== CRKL Uncharacterized protein in Gallus gallus ==

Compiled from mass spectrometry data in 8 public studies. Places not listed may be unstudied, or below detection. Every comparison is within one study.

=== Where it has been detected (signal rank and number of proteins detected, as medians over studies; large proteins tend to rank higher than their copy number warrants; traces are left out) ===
- chondrogenic micromass culture: #410 of 5900 (1 study)
- brain: #740 of 6300 (1 study)
- bursa of Fabricius (Gallus gallus with Reticuloendotheliosis virus): #1300 of 5600 (1 study)
- midbrain: #1500 of 5800 (1 study)
- DT40 cells: #1700 of 6100 (1 study)
- skeletal muscle: #720 of 1000 (1 study)
- embryonic fibroblasts: #1400 of 2300 (1 study)
- liver: #2700 of 5300 (1 study)

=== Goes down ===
- day 15 vs day 1 of chondrogenic culture, in chondrogenic micromass cultures from chicken embryonic limb bud chondroprogenitor cells: 2.7-fold (n=3)
- day 6 vs day 1 of chondrogenic culture, in chondrogenic micromass cultures from chicken embryonic limb bud chondroprogenitor cells: 4.9-fold (n=3)